**Uricase (Uox), Mus musculus**

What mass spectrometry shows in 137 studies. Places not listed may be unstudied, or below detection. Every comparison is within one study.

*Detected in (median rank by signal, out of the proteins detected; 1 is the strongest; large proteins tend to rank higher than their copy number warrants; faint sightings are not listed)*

- hepatocytes — no. 16 of 3600 (6 studies, 5 to 330)
- primary hepatocytes — no. 42 of 4900 (2 studies, 24 to 60)
- liver — no. 52 of 4300 (100 studies, middle half 30 to 100)
- liver sinusoidal endothelial cells — no. 190 of 6500 (1 study)
- liver-recruited macrophages — no. 700 of 4600 (1 study)
- astrocytes — no. 1100 of 6100 (1 study)
- subcutaneous adipose tissue — no. 1500 of 6200 (2 studies, 1300 to 1700)
- quadriceps muscle — no. 1400 of 3100 (1 study)
- fetal liver HSPCs — no. 1600 of 3800 (1 study)
- lens fiber cells — no. 1400 of 2300 (1 study)
- muscle — no. 1700 of 3500 (1 study)
- visceral adipose tissue — no. 2500 of 6300 (2 studies, 2200 to 2700)
- B cells — no. 1900 of 3400 (1 study)
- epididymal white adipose tissue — no. 2300 of 4600 (2 studies, 1700 to 3000)
- liver endothelial cells — no. 2200 of 4100 (1 study)
- peritoneal macrophages — no. 3100 of 6800 (1 study)
- neuroblastoma tumor — no. 3900 of 8200 (2 studies, 2500 to 5300)
- stomach — no. 4300 of 7700 (1 study)
- brown adipose tissue — no. 4700 of 7900 (1 study)

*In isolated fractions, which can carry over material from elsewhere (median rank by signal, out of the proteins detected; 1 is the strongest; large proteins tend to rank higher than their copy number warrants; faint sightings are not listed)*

- primary hepatocytes, culture medium — no. 2 of 2900 (1 study)
- liver, decellularized extracellular matrix — no. 2 of 140 (1 study)
- liver, mitochondria — no. 8 of 1800 (8 studies, middle half 4 to 11)
- liver, nuclear extract — no. 29 of 6500 (1 study)
- liver, membranes — no. 42 of 3500 (1 study)
- primary hepatocytes, insoluble fraction — no. 55 of 2200 (1 study)
- liver, cytoplasm — no. 110 of 6600 (1 study)
- liver, nucleus — no. 160 of 2800 (1 study)
- liver, post-nuclear supernatant — no. 220 of 3800 (1 study)
- liver, pericentric heterochromatin — no. 210 of 2100 (1 study)
- hepatocytes, culture medium — no. 200 of 1400 (1 study)
- liver, extracellular matrix — no. 380 of 2800 (1 study)

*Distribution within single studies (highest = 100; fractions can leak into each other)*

- liver 100, lung 20, skeletal muscle 18, heart 17, down to cerebellum 12
- liver 100, brain 8, kidney 3
- liver 100, brain 10, kidney 8
- liver 100

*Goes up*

- high-fat diet vs regular chow diet, 6 months, in liver of Ldlr-deficient mice: 1.9× (n=6)
- long-acting glucagon analogue vs vehicle, chow diet, in liver of mice: 1.8× (n=4)
- imiquimod with vehicle gel vs vehicle gel only, in back skin of adult mice: 15× (n=6)

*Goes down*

- DEN-induced tumor vs saline-treated liver, in mitochondria isolated from liver of adult C3H/HeJ mice: 1.8× (n=8)
- SEKI melanoma xenograft cachexia vs tumour-free controls, females, in liver of BALB/c nude mice: 1.6× (n=2)
- SEKI melanoma xenograft cachexia vs tumour-free controls, males, in liver of BALB/c nude mice: 1.4× (n=2)
- MYC-driven hepatocellular carcinoma (MYC on) vs normal liver (MYC off), in liver of LAP-tTA/tetO-MYC mice: 5.8× (n=9)
- liver-specific Lonp1 knockout vs wild type, in liver of mice: 2.1× (n=3)
- C26 tumour-bearing cachexia vs PBS control, both vehicle-treated, in liver of adult male CD2F1 mice: 2.7× (n=4)
- zileuton vs vehicle gel, both with imiquimod, in back skin of adult mice: 4.6× (n=6)
- cligosiban vs vehicle gel, both with imiquimod, in back skin of adult mice: 4.3× (n=6)
- anti-IL-17RA antibody vs vehicle gel, both with imiquimod, in back skin of adult mice: 3.4× (n=6)

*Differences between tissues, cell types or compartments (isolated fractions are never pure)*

- kidney vs brain, in Mus musculus: 2.4× lower (n=2)
- kidney vs liver, ZT4, in Mus musculus nuclear extract: 190× lower (n=3)
- kidney vs liver, ZT7, in Mus musculus nuclear extract: 280× lower (n=3)
- kidney vs liver, ZT10, in Mus musculus nuclear extract: 550× lower (n=3)
- lobule layer 8 vs lobule layer 1, in hepatocytes sorted by CD73 and E-cadherin from mouse liver: 1.9× higher (n=5)
- liver vs kidney, in Mus musculus: 7.3× higher (n=4)
- liver vs brain, in Mus musculus: 13× higher (n=2)
- liver vs brain, in Mus musculus: 10× higher (n=2)
- lung vs liver, in Mus musculus membranes: 55× lower (n=3)
- lung vs liver, ZT7, in Mus musculus nuclear extract: 7.7× lower (n=3)
- lung vs liver, ZT10, in Mus musculus nuclear extract: 28× lower (n=3)

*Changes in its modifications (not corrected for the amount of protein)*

- S168 phosphorylation (P25688): long-acting glucagon analogue vs vehicle, chow diet, in liver of mice: 2.5× higher (n=4)